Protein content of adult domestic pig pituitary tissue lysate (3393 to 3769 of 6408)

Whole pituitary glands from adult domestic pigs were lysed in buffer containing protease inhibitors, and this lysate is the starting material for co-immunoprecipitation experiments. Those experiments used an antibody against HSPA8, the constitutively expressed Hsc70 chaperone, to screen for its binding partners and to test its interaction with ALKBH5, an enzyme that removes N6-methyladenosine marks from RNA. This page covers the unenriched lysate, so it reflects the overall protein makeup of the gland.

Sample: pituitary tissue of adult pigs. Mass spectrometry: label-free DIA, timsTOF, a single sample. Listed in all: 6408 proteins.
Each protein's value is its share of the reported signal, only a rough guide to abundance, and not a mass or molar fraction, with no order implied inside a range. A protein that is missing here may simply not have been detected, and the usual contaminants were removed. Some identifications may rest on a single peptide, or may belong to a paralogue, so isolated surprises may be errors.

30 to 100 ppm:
id	name
A0A286K201	long-chain-fatty-acid--CoA ligase
A0A286ZWB3	TBC1 domain family member 8 isoform 2
A0A287BNM1	Kinase D-interacting substrate of 220 kDa isoform 6
A0A480EMD1	ubiquitinyl hydrolase 1
A0A480F674	Glycosylphosphatidylinositol anchor attachment 1 protein
A0A480HA88	Prolow-density lipoprotein receptor-related protein 1
A0A480IQ01	Agrin
A0A480J001	Spectrin beta chain
A0A480JMR2	Beta-adducin
A0A480L1W8	Protein kinase C
A0A480LV06	Myotubularin-related protein 5
A0A480MI30	Neural cell adhesion molecule L1 isoform 3
A0A480RHY5	Formin-like protein 2 isoform X5
A0A480S598	Neurofibromin isoform 1
A0A480SNJ0	threonine--tRNA ligase
A0A480W0W9	Glypican-1
A0A480X3E6	Integrator complex subunit 13 isoform X1
A0A480XJD7	GRIP and coiled-coil domain-containing protein 2
A0A481AWK6	Large subunit GTPase 1 homolog
A0A481BAF7	Nucleobindin-2 isoform 3 preproprotein
A0A481DW99	glycerophosphocholine cholinephosphodiesterase
A0A4X1SQ92	Apoptotic protease-activating factor 1
A0A4X1SQP5	GDP-Man:Man(3)GlcNAc(2)-PP-Dol alpha-1,2-mannosyltransferase
A0A4X1SR46	Dihydrolipoamide acetyltransferase component of pyruvate dehydrogenase complex
A0A4X1SVM7	GABA type A receptor associated protein like 2
A0A4X1T009	tRNA (guanine(26)-N(2))-dimethyltransferase
A0A4X1TAY2	Succinate dehydrogenase [ubiquinone] cytochrome b small subunit
A0A4X1TJN1	Serine/threonine-protein phosphatase 2A 56 kDa regulatory subunit
A0A4X1TQ02	Selenoprotein I
A0A4X1UG81	Pleckstrin and Sec7 domain containing 3
A0A4X1V1C3	Family with sequence similarity 114 member A1
A0A4X1V8W3	1-acyl-sn-glycerol-3-phosphate acyltransferase
A0A4X1W102	SAM domain-containing protein
A0A8D0SGA2	Follistatin-related protein 4
A0A8D1RDE4	Actinin alpha 3 (gene/pseudogene)
AAMP	Angio-associated, migratory cell protein
ABHD14A	Abhydrolase domain containing 14A
ACOX3	Acyl-coenzyme A oxidase
ACTB	Beta actin
ADGRL2	Adhesion G protein-coupled receptor L2
AGPAT2	1-acyl-sn-glycerol-3-phosphate acyltransferase
ANO6	Anoctamin
APOBEC3B	CMP/dCMP-type deaminase domain-containing protein
ARFGAP1	ADP ribosylation factor GTPase activating protein 1
ARID1B	AT-rich interaction domain 1B
ARPIN	Arpin
ATG16L1	Autophagy related 16 like 1
B3GALT4	Hexosyltransferase
B3GALT6	Hexosyltransferase
BBS7	Bardet-Biedl syndrome 7
C3H16orf58	Chromosome 3 C16orf58 homolog
CD200	CD200 molecule
CELF2	CUGBP Elav-like family member 2
CEP170	Centrosomal protein 170
CHPF	Hexosyltransferase
CIAO1	Probable cytosolic iron-sulfur protein assembly protein CIAO1
CNN1	Calponin
CNTN2	Contactin 2
COQ8A	Atypical kinase COQ8A, mitochondrial
CRK	Adapter molecule crk
CTBS	Chitobiase
CTSO	Cathepsin O
DAB1	DAB adaptor protein 1
DBR1	Debranching RNA lariats 1
DHX38	RNA helicase
DLG3	Discs large MAGUK scaffold protein 3
DNAJB9	DnaJ homolog subfamily B member 9
DOCK9	Dedicator of cytokinesis 9
DPH5	diphthine methyl ester synthase
DTD2	D-aminoacyl-tRNA deacylase
ECE1	Endothelin-converting enzyme 1
EEPD1	Endonuclease/exonuclease/phosphatase family domain-containing protein 1
EGFR	Receptor protein-tyrosine kinase
ELMO1	Engulfment and cell motility 1
ELP2	Elongator complex protein 2
EPCAM	Epithelial cell adhesion molecule
EPPK1	Epiplakin 1
ERCC4	ERCC excision repair 4, endonuclease catalytic subunit
FAM162B	Family with sequence similarity 162 member B
FKBP10	peptidylprolyl isomerase
FNIP1	Folliculin interacting protein 1
FOLH1B	Folate hydrolase 1B
GALNT11	Polypeptide N-acetylgalactosaminyltransferase
GDAP1L1	Ganglioside induced differentiation associated protein 1 like 1
GDE1	Glycerophosphodiester phosphodiesterase 1
GIGYF2	GRB10 interacting GYF protein 2
GOLM1	Golgi membrane protein 1
GSTA4	glutathione transferase
HMGN3	High mobility group nucleosome-binding domain-containing protein 3
HNRNPLL	Heteroous nuclear ribonucleoprotein L like
HSPA14	Heat shock 70 kDa protein 14
IBA57	Iron-sulfur cluster assembly factor IBA57
ICA1	Islet cell autoantigen 1
ILK	Scaffold protein ILK
ITM2A	Integral membrane protein 2
KBTBD6	Kelch repeat and BTB domain containing 6
KYAT1	Kynurenine aminotransferase 1
LIMS1	LIM and senescent cell antigen-like-containing domain protein
LOC100517166	Transmembrane protein 14C
LTBP1	Latent transforming growth factor beta binding protein 1
MAPK14	Mitogen-activated protein kinase 14
MAPKAPK2	non-specific serine/threonine protein kinase
MBTPS1	Membrane bound transcription factor peptidase, site 1
MEF2D	Myocyte enhancer factor 2D
MFNG	MFNG O-fucosylpeptide 3-beta-N-acetylglucosaminyltransferase
MPZL1	Myelin protein zero like 1
MRE11	Double-strand break repair protein
MRPL22	Large ribosomal subunit protein uL22m
MRPL28	Large ribosomal subunit protein bL28m
MRPL39	Mitochondrial ribosomal protein L39
MRPS30	39S ribosomal protein S30, mitochondrial
MTA1	Metastasis associated 1
NAA35	N-alpha-acetyltransferase 35, NatC auxiliary subunit
NAT10	RNA cytidine acetyltransferase
NDRG4	NDRG family member 4
NEDD8	Ubiquitin-like protein NEDD8
NEK3	NIMA related kinase 3
NEK7	NEK6-subfamily protein kinase
NME7	Nucleoside diphosphate kinase homolog 7
NSDHL	NAD(P) dependent steroid dehydrogenase-like
NUP107	Nuclear pore complex protein
NUP58	Nucleoporin 58
OSBPL1A	Oxysterol-binding protein
PACS2	Phosphofurin acidic cluster sorting protein 2
PBLD	Phenazine biosynthesis like protein domain containing
PDK2	Protein-serine/threonine kinase
PEF1	Peflin
PGK2	Phosphoglycerate kinase
PICK1	PRKCA-binding protein
PIP5K1C	Phosphatidylinositol-4-phosphate 5-kinase type 1 gamma
PLEKHB1	Pleckstrin homology domain containing B1
PLVAP	Plasmalemma vesicle associated protein
PLXDC2	Plexin domain containing 2
POLR2E	DNA-directed RNA polymerase II subunit E
POSTN	Periostin
PREX1	Phosphatidylinositol-3,4,5-trisphosphate dependent Rac exchange factor 1
PRKCD	Protein kinase C delta type
PSME3	Proteasome activator subunit 3
PTPRC	protein-tyrosine-phosphatase
RABGEF1	RAB guanine nucleotide exchange factor 1
RAD21	Double-strand-break repair protein rad21-like protein
RAP1GAP2	RAP1 GTPase activating protein 2
RBBP9	RB binding protein 9, serine hydrolase
RIMBP2	RIMS binding protein 2
RIPOR1	RHO family interacting cell polarization regulator 1
RPRD1A	Regulation of nuclear pre-mRNA domain-containing protein
RPS6KA1	Ribosomal protein S6 kinase
RSU1	Ras suppressor protein 1
RTN4IP1	Reticulon 4 interacting protein 1
SEC14L2	SEC14 like lipid binding 2
SHFL	Shiftless antiviral inhibitor of ribosomal frameshifting
SIDT1	SID1 transmembrane family member 1
SLA-DQB1	MHC class II antigen
SLC18A1	Solute carrier family 18 member A1
SLC2A1	Solute carrier family 2, facilitated glucose transporter member 1
SMARCE1	SWI/SNF related, matrix associated, actin dependent regulator of chromatin, subfamily e, member 1
SMCR8	SMCR8-C9orf72 complex subunit
SNAP47	Synaptosomal-associated protein 47
SNX3	Sorting nexin-3
SPG7	SPG7 matrix AAA peptidase subunit, paraplegin
SPP2	Secreted phosphoprotein 24
SYTL3	Synaptotagmin like 3
TANC2	Tetratricopeptide repeat, ankyrin repeat and coiled-coil containing 2
TATDN1	Deoxyribonuclease TATDN1
TBRG4	FAST kinase domain-containing protein 4
TDRKH	Large ribosomal subunit protein bL9m
TMEM106B	Transmembrane protein 106B
TOMM20	Mitochondrial import receptor subunit TOM20 homolog
TOR1AIP1	Torsin-1A-interacting protein 1
TTYH3	Protein tweety homolog
TXNDC17	Thioredoxin domain-containing protein 17
UBE2Z	Ubiquitin-conjugating enzyme E2 Z
UBXN4	UBX domain-containing protein 4
VPS18	Vacuolar protein sorting-associated protein 18 homolog
VPS33A	VPS33A core subunit of CORVET and HOPS complexes
WDR61	Superkiller complex protein 8
ZFR	Zinc finger RNA-binding protein

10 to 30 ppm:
gene_or_accession	name
A0A068F143	Glutathione peroxidase
A0A287A6G5	Prolyl 3-hydroxylase 1 isoform 1
A0A287A9Q4	CTD nuclear envelope phosphatase 1
A0A287AUR4	Ig-like domain-containing protein
A0A480DIY3	C3 and PZP-like alpha-2-macroglobulin domain-containing protein 8
A0A480DJ91	Catenin delta-2 isoform X1
A0A480F6B5	Outer mitochondrial transmembrane helix translocase
A0A480HDA3	Neural cell adhesion molecule 1 isoform 1
A0A480HP04	Nucleolar and coiled-body phosphoprotein 1 isoform 3
A0A480J1M3	RNA helicase
A0A480JQM5	DNA replication licensing factor MCM3
A0A480K0R6	Fermitin family homolog 3
A0A480K792	Eukaryotic translation initiation factor 1b
A0A480KFK8	2-amino-3-ketobutyrate coenzyme A ligase, mitochondrial isoform X7
A0A480L317	Low-density lipoprotein receptor-related protein 11
A0A480LBU0	E3 ubiquitin-protein ligase
A0A480M438	non-specific serine/threonine protein kinase
A0A480N646	Synaptojanin-2-binding protein
A0A480NCW3	Serine/threonine-protein kinase TBK1
A0A480NFW3	24-hydroxycholesterol 7-alpha-hydroxylase isoform 1
A0A480NJ24	AMSH-like protease isoform X1
A0A480NXF6	Pantetheinase
A0A480PIJ3	Protein YIF1
A0A480QJ35	DNA mismatch repair protein
A0A480QKY5	Integrin alpha-1
A0A480TUM7	Nuclear pore complex protein Nup85
A0A480VKQ5	Vezatin
A0A480WG87	Tetraspanin-31 isoform 1
A0A480WRN0	Acetyl-coenzyme A synthetase
A0A480X896	non-specific serine/threonine protein kinase
A0A480XL82	Progressive ankylosis protein homolog
A0A480XXH2	Protein VAC14 homolog
A0A480YHW0	Retinoblastoma-binding protein 5 isoform 1
A0A481CGC9	NHL repeat-containing protein 2
A0A481CXR9	Glutathione S-transferase kappa 1 isoform a
A0A481CYG3	Tropomyosin beta chain isoform Tpm2.1sm/cy
A0A481DDT7	Transmembrane protein 9B isoform a
A0A481DEB2	Iron-sulfur cluster assembly 1 homolog, mitochondrial
A0A4X1SDA0	ABC transporter domain-containing protein
A0A4X1SLE5	Large ribosomal subunit protein bL21m
A0A4X1SU99	JmjC domain-containing protein
A0A4X1SUP8	F-box and leucine rich repeat protein 16
A0A4X1TFS6	Enoyl-CoA hydratase domain-containing protein 3, mitochondrial
A0A4X1UBC6	Heparan-alpha-glucosaminide N-acetyltransferase catalytic domain-containing protein
A0A4X1ULA3	HIT domain-containing protein
A0A4X1V3Y1	Apoptotic chromatin condensation inducer in the nucleus isoform 3
A0A4X1V757	DUF1725 domain-containing protein
A0A4X1VC84	Microtubule-associated protein RP/EB family member 2 isoform 3
A0A4X1VYT5	Ferritin
A0A4X1W4A2	non-specific serine/threonine protein kinase
A0A4X1W7I9	Prostaglandin E synthase 3
A0A4X1W8H1	P5B-type ATPase N-terminal domain-containing protein
A0A8D0I5H4	Golgi associated, gamma adaptin ear containing, ARF binding protein 2
A0A8D0IXW4	Interferon-induced protein with tetratricopeptide repeats 5
A0A8D0MIU7	Cadherin domain-containing protein
A0A8D0R8N2	TLDc domain-containing protein
A0A8D0TE39	Aldehyde dehydrogenase domain-containing protein
A0A8D0W9C7	Dynamin-type G domain-containing protein
A0A8D1HCZ5	Histone H2A
A0A8D1U0J3	Transmembrane protein 126A
ACOX1	Acyl-coenzyme A oxidase
ACSL4	long-chain-fatty-acid--CoA ligase
ACSS2	Propionate--CoA ligase
AIG1	Androgen induced 1
AIP	AH receptor-interacting protein
AKAP13	A-kinase anchoring protein 13
ARL5B	ADP ribosylation factor like GTPase 5B
ASCC3	Activating signal cointegrator 1 complex subunit 3
ATL1	Atlastin GTPase 1
BCS1L	Mitochondrial chaperone BCS1
BSCL2	Seipin
BTF3	Transcription factor BTF3
C2	Complement C2
CADPS2	Calcium dependent secretion activator 2
CALM1	Calmodulin 1
CAST	Calpastatin
CCDC124	Coiled-coil domain containing 124
CCDC167	Coiled-coil domain-containing protein 167
CCDC88A	Coiled-coil domain containing 88A
CD276	CD276 molecule
CD58	CD58 molecule
CELF1	CUGBP Elav-like family member 1
CENPV	Centromere protein V
CHMP6	Charged multivesicular body protein 6
CLIP2	CAP-Gly domain containing linker protein 2
CMPK2	Cytidine/uridine monophosphate kinase 2
CNPY2	Canopy FGF signaling regulator 2
COLGALT1	procollagen galactosyltransferase
CYGB	superoxide dismutase
DCAF6	DDB1 and CUL4 associated factor 6
DCAKD	Dephospho-CoA kinase domain containing
DDX47	RNA helicase
DGKE	Diacylglycerol kinase
DMTN	Dematin actin binding protein
DNAJB2	DnaJ heat shock protein family (Hsp40) member B2
DNAJB4	J domain-containing protein
DNAJC8	DnaJ heat shock protein family (Hsp40) member C8
DNM1	dynamin GTPase
DOPEY2	Dopey family member 2
DYRK1A	Dual specificity tyrosine-phosphorylation-regulated kinase 1A
EGLN1	hypoxia-inducible factor-proline dioxygenase
EIF2B1	Translation initiation factor eIF2B subunit alpha
EMC3	ER membrane protein complex subunit 3
ENGASE	mannosyl-glycoprotein endo-beta-N-acetylglucosaminidase
ENPP1	Ectonucleotide pyrophosphatase/phosphodiesterase 1
EXOSC4	Exosome component 4
FBXO21	F-box protein 21
FEN1	Flap endonuclease 1
FIT2	Fat storage-inducing transmembrane protein 2
GABRP	Gamma-aminobutyric acid type A receptor subunit pi
GALNT9	Polypeptide N-acetylgalactosaminyltransferase
GLCE	heparosan-N-sulfate-glucuronate 5-epimerase
GPM6A	Neuronal membrane glycoprotein M6-a
GTF3C5	Ral transcription factor IIIC subunit 5
GUCY1A2	guanylate cyclase
H1-0	Histone H1.0
HNRNPDL	Heterogeneous nuclear ribonucleoprotein D-like isoform a
HOOK1	Hook microtubule tethering protein 1
HRAS	GTPase HRas isoform 1
HS3ST3B1	Sulfotransferase
HSPBP1	HSPA (Hsp70) binding protein 1
HSPG2	Heparan sulfate proteoglycan 2
IFIT3	Interferon-induced protein with tetratricopeptide repeats 1
IMPACT	Protein IMPACT
IRAK4	Interleukin-1 receptor-associated kinase 4
IRS4	Insulin receptor substrate 4
KCTD14	BTB domain-containing protein
KIAA1279	KIF-binding protein
LARGE1	LARGE xylosyl- and glucuronyltransferase 1
LOC110258309	Protein HP-20 homolog
LOC110259328	Phylloquinone omega-hydroxylase CYP4F2-like
LPP	LIM domain containing preferred translocation partner in lipoma
LSM12	LSM12 homolog
LYN	Tyrosine-protein kinase
MANEA	Glycoprotein endo-alpha-1,2-mannosidase
MAP6	Microtubule associated protein 6
MAPK8IP1	C-Jun-amino-terminal kinase-interacting protein 1
METAP1	Methionine aminopeptidase
METTL14	N(6)-adenosine-methyltransferase non-catalytic subunit METTL14
MPP6	Membrane palmitoylated protein 6
MRPL13	Mitochondrial ribosomal protein L13
MTX3	Metaxin
MYADM	Myeloid associated differentiation marker
MYO3B	non-specific serine/threonine protein kinase
NAA80	N(alpha)-acetyltransferase 80, NatH catalytic subunit
NCBP2	Nuclear cap-binding protein subunit 2
NDUFS8	NADH dehydrogenase [ubiquinone] iron-sulfur protein 8, mitochondrial
NLGN3	Neuroligin 3
NOP56	Nucleolar protein 56
NUP133	Nucleoporin 133
NUP210	Nucleoporin 210
P4HA1	Prolyl 4-hydroxylase subunit alpha-1
PCDHGA4	Protocadherin gamma subfamily A, 4
PCMT1	Protein-L-isoaspartate O-methyltransferase
PIGN	GPI ethanolamine phosphate transferase 1
PIR	Pirin
PM20D2	Peptidase M20 dimerisation domain-containing protein
PPP4C	Serine/threonine-protein phosphatase
PRKACB	cAMP-dependent protein kinase
PSMG4	Proteasome assembly chaperone 4
PTCD3	Small ribosomal subunit protein mS39
PTPRU	protein-tyrosine-phosphatase
RABEPK	Rab9 effector protein with kelch motifs
RAD23A	UV excision repair protein RAD23
RANBP6	Ran-binding protein 6
RBM25	RNA binding motif protein 25
SERPINA7	Thyroxine-binding globulin
SH3GL1	Endophilin-A2
SH3GLB1	Endophilin-B1
SH3KBP1	SH3-domain kinase binding protein 1
SIN3A	SIN3 transcription regulator family member A
SLA-DRB1*G13	SLA-DR1 beta1 domain
SLC25A10	Solute carrier family 25 member 10
SLC29A1	Solute carrier family 29 member 1
SLC35G2	Solute carrier family 35 member G2
SMC2	Structural maintenance of chromosomes 2
SPG20	Spastic paraplegia 20 (Troyer syndrome)
SULT4A1	Sulfotransferase
SUN2	Sad1 and UNC84 domain containing 2
SVOP	SV2 related protein
SYNGR2	Synaptogyrin
TACO1	Translational activator of cytochrome c oxidase I
TAGLN3	Transgelin
TANGO6	Transport and golgi organization 6 homolog
TJP2	Tight junction protein 2
TMOD3	Tropomodulin 3
TPM4	Tropomyosin 4
TRAPPC13	Trafficking protein particle complex subunit 13
TRIM3	RING-type E3 ubiquitin transferase
TRIM56	RING-type E3 ubiquitin transferase
TRMT11	tRNA (guanine(10)-N(2))-methyltransferase homolog
TRMT5	tRNA (guanine(37)-N1)-methyltransferase
TTC7B	Tetratricopeptide repeat domain 7B
U2SURP	U2 snRNP associated SURP domain containing
UBQLN2	Ubiquilin 2
USP19	ubiquitinyl hydrolase 1
VAMP4	Vesicle associated membrane protein 4
VANGL2	Vang-like protein
VWA7	von Willebrand factor A domain containing 7
XPC	XPC complex subunit, DNA damage recognition and repair factor